## TSA1 (Peroxiredoxin TSA1) in Saccharomyces cerevisiae [P34760]

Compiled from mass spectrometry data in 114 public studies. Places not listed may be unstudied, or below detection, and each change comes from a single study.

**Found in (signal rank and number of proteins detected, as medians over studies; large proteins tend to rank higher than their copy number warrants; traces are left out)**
- meiotic cells	#33 of 2600 (1 study)
- colonies	#53 of 2500 (1 study)
- cultured cells	#76 of 2800 (94 studies, middle half 41 to 130)
- yeast bread (Triticum aestivum with Saccharomyces cerevisiae)	#280 of 1400 (1 study)

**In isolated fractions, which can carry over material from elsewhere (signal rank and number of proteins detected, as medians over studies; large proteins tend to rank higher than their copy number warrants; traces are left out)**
- cultured cells, soluble fraction	#72 of 2200 (4 studies, 16 to 160)
- cultured cells, cytosol	#95 of 2600 (1 study)
- cultured cells, 12,000 g pellet	#220 of 3600 (1 study)
- cultured cells, 24,000 g pellet	#220 of 3400 (1 study)
- cultured cells, insoluble fraction	#210 of 3000 (2 studies, 190 to 230)
- cultured cells, monosome fraction F1	#120 of 1000 (1 study)
- cultured cells, 1,000 g pellet	#260 of 3900 (1 study)
- cultured cells, vacuoles	#150 of 1200 (3 studies, 54 to 160)
- cultured cells, 6,000 g pellet	#280 of 4000 (1 study)
- cultured cells, polysome fraction F3	#130 of 840 (1 study)
- cultured cells, polysome fraction F2 (disomes)	#130 of 920 (1 study)
- cultured cells, 3,000 g pellet	#280 of 3900 (1 study)
- cultured cells, polysome fraction F4	#150 of 810 (1 study)
- cultured cells, heavy polysome fraction F5	#140 of 680 (1 study)
- cultured cells, mitochondria	#370 of 3000 (3 studies, 120 to 880)
- cultured cells, nucleus	#440 of 3400 (2 studies, 140 to 740)
- cultured cells, 78,000 g pellet	#530 of 2800 (1 study)
- cultured cells, chromatin	#960 of 4300 (2 studies, 770 to 1200)

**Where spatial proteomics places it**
- cytosol	yeast cells

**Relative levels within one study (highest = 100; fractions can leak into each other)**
- fractions of cultured cells: whole 100, crude membranes 11, ER membranes, Rtn1 immunoisolation 5, carbonate-washed membranes 5
- fractions of cultured cells: 100 kDa filter retentate 100, 50 kDa filter retentate 58, 30 kDa filter retentate 27
- fractions of cultured cells: cytosol 100, 1,000 g pellet 26, 3,000 g pellet 23, 12,000 g pellet 19, down to 78,000 g pellet 5

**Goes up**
- tunicamycin (4 h) vs untreated, in wild-type Saccharomyces cerevisiae cells grown in SCD medium: 3.2-fold (n=4)
- tunicamycin (2 h) vs untreated, in wild-type Saccharomyces cerevisiae cells grown in SCD medium: 1.6-fold (n=4)
- tunicamycin (4 h) vs untreated, in rpn4 deletion cells, in wild-type Saccharomyces cerevisiae cells grown in SCD medium: 2.1-fold (n=4)
- 46 °C for 10 min vs 25 °C, in soluble fraction of Saccharomyces cerevisiae cultures: 1.9-fold (n=3)
- 46 °C for 30 min vs 25 °C, in soluble fraction of Saccharomyces cerevisiae cultures: 1.8-fold (n=3)
- nitrogen limitation (C/N 30) vs carbon limitation, in Saccharomyces cerevisiae chemostat cultures at dilution rate 0.2 per hour: 1.6-fold (n=2)
- nitrogen limitation (C/N 50) vs carbon limitation, in Saccharomyces cerevisiae chemostat cultures at dilution rate 0.2 per hour: 2.4-fold (n=2)
- nitrogen limitation (C/N 115) vs carbon limitation, in Saccharomyces cerevisiae chemostat cultures at dilution rate 0.2 per hour: 3.5-fold (n=2)
- 12 °C vs 30 °C, in Saccharomyces cerevisiae bioethanol strain Ethanol Red grown in anaerobic glucose-limited chemostats: 2.4-fold (n=3)
- replicatively aged vs young cells, both in normal 2% dextrose, in whole-cell extracts of Saccharomyces cerevisiae cells sorted by replicative age: 3.1-fold (n=3)
- 42 °C for 60 min vs 25 °C, Hsf1-depleted Msn2/4-deleted cells, in Saccharomyces cerevisiae cells: 1.8-fold (n=3)
- 37 °C for 60 min vs 25 °C, Hsf1-depleted Msn2/4-deleted cells, in Saccharomyces cerevisiae cells: 1.8-fold (n=3)
- Hsf1 depletion with Msn2/Msn4 deletion vs wild type, at 37 °C for 60 min, in Saccharomyces cerevisiae cells: 3.3-fold (n=3)
- H2O2 (0.4 mM, 1 h) vs unstressed, wild-type strain, in Saccharomyces cerevisiae wild-type BY4742 cells grown in SCD medium: 1.7-fold (n=4)
- H2O2 (0.4 mM, 1 h) vs unstressed, eIF4G2-only strain, in Saccharomyces cerevisiae homogenic eIF4G2-only strain cells grown in SCD medium: 1.6-fold (n=3)
- heat stress (39 C) vs unstressed, in formaldehyde cross-linked total lysate (low-speed clarified) of Saccharomyces cerevisiae cells expressing Myc-tagged Tpk3: 1.6-fold (n=3)
- desiccated and rehydrated soluble fraction vs total lysate, in clarified lysate of Saccharomyces cerevisiae BY4742 cells from log-phase culture: 1.9-fold (n=3)
- 8 mM DTT (2 h) vs untreated, in whole-cell homogenate of Saccharomyces cerevisiae (strain SSY122) cells grown in SCD medium: 2.4-fold (n=3)
- 2 ug/ml tunicamycin (3 h) vs untreated, in whole-cell homogenate of Saccharomyces cerevisiae (strain SSY122) cells grown in SCD medium: 3.2-fold (n=3)
- prior heat shock vs no heat shock, 1 h glucose starvation with antimycin A, in haploid Saccharomyces cerevisiae cells grown in SCD medium: 1.8-fold (n=4)
- prior heat shock vs no heat shock, 20 h glucose starvation with antimycin A, in haploid Saccharomyces cerevisiae cells grown in SCD medium: 1.7-fold (n=4)
- 37 °C vs 23 °C in wild type, in mitochondria isolated from Saccharomyces cerevisiae YPH499 cells: 2.2-fold (n=4)

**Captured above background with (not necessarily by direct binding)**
- NLS-GFP-VHL pull-down vs Flag-VHL control pull-down, in anti-GFP pull-downs from Saccharomyces cerevisiae cells expressing VHL: 2.3-fold (n=4)
- His-Hsc82 pull-down vs untagged strain pull-down, in cobalt-affinity pull-downs from UV-irradiated Saccharomyces cerevisiae W303 cells: 4.9-fold (n=3)
- His-Hsp90-Bpa pull-down vs untagged strain pull-down, in cobalt-affinity pull-downs from UV-irradiated Saccharomyces cerevisiae W303 cells: 4.3-fold (n=3)

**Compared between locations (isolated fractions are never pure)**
- pellet vs supernatant fraction, unstressed, in high-speed sedimentation fractions of cross-linked lysate of Saccharomyces cerevisiae cells expressing Myc-tagged Tpk3: 14-fold lower (n=3)
- Elo3-isolated ER membranes vs whole cell lysate, in Saccharomyces cerevisiae cells expressing Elo3 bait grown in SCD complete medium: 12-fold lower (n=3)
- Rtn1-isolated ER membranes vs whole cell lysate, in Saccharomyces cerevisiae cells expressing Rtn1 bait grown in SCD complete medium: 11-fold lower (n=3)

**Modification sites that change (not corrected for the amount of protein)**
- S107 phosphorylation (P34760): starvation vs exponential growth, in Saccharomyces cerevisiae BY4741 cells: 5.6-fold higher (n=2)
- T174 phosphorylation (P34760): 8 days of starvation vs exponential growth, both untreated, in Saccharomyces cerevisiae cells grown in SD medium: quantified only in day 8 untreated (n=3)
- T174 phosphorylation (P34760): heat shock vs exponential growth, both untreated, in Saccharomyces cerevisiae cells grown in SD medium: quantified only in heat shock untreated (n=3)
- T174 phosphorylation (P34760): starvation vs exponential growth, in Saccharomyces cerevisiae BY4741 cells: 6.3-fold higher (n=2)